Title: Bos taurus FUOM Fucose mutarotase [Q0P563]

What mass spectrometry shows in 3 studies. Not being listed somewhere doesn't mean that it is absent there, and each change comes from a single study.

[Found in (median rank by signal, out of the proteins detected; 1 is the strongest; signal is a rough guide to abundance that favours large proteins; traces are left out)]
- liver: rank 330 of 720 (1 study)
- submandibular gland: rank 690 of 3100 (1 study)
- kidney: rank 2200 of 5200 (1 study)